**Xylulose kinase (XKS1) in Saccharomyces cerevisiae [P42826]**

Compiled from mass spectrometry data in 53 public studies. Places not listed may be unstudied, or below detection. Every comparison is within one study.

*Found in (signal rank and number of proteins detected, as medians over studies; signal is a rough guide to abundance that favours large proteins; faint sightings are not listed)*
  meiotic cells [#1100 of 2600 (1 study)]
  colonies [#1100 of 2500 (1 study)]
  cultured cells [#1700 of 3500 (46 studies, middle half 1300 to 2000)]

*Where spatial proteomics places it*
  cytosol [yeast cells]

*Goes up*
  tunicamycin (4 h) vs untreated — wild-type Saccharomyces cerevisiae cells grown in SCD medium — 4.2-fold (n=4)
  rpn4 deletion vs wild type, both untreated — wild-type Saccharomyces cerevisiae cells grown in SCD medium — 2.1-fold (n=4)
  tunicamycin (4 h) vs untreated, in rpn4 deletion cells — wild-type Saccharomyces cerevisiae cells grown in SCD medium — 2.3-fold (n=4)
  ups1Δ vs wild type — Saccharomyces cerevisiae cells grown in synthetic complete glucose medium — 1.9-fold (n=4)
  2 h glycerol at 37°C vs glucose, wild type — Saccharomyces cerevisiae BY4741 cells — 1.8-fold (n=4)
  desiccated and rehydrated soluble fraction vs total lysate — clarified lysate of Saccharomyces cerevisiae BY4742 cells from log-phase culture — 1.8-fold (n=3)
  8 mM DTT (2 h) vs untreated — whole-cell homogenate of Saccharomyces cerevisiae (strain SSY122) cells grown in SCD medium — 2.2-fold (n=3)
  2 ug/ml tunicamycin (3 h) vs untreated — whole-cell homogenate of Saccharomyces cerevisiae (strain SSY122) cells grown in SCD medium — 2.6-fold (n=3)
  ethanol vs glucose as carbon source, wild type — Saccharomyces cerevisiae cells — 9.7-fold (n=4)
  37 °C vs 23 °C in wild type — mitochondria isolated from Saccharomyces cerevisiae YPH499 cells — 1.6-fold (n=4)

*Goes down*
  Hsf1 depletion with Msn2/Msn4 deletion vs wild type, at 42 °C for 60 min — Saccharomyces cerevisiae cells — 1.9-fold (n=3)
  2 h recovery vs YPE growth, wild type — Saccharomyces cerevisiae cells — 1.9-fold (n=3)
  rrp6 deletion vs wild type, both naive — Saccharomyces cerevisiae BY4741 rrp6 deletion cells vs Saccharomyces cerevisiae BY4741 wild-type cells — 2.4-fold (n=4)
  pho81 deletion vs wild type, both under phosphate starvation — Saccharomyces cerevisiae W303-derived yeast cells — 1.6-fold (n=3)
  atg13 pho81 double deletion vs wild type, both under phosphate starvation — Saccharomyces cerevisiae W303-derived yeast cells — 1.5-fold (n=3)

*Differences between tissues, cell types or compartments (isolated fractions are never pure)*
  Rtn1-isolated ER membranes vs whole cell lysate — Saccharomyces cerevisiae cells expressing Rtn1 bait grown in SCD complete medium — 2.9-fold lower (n=3)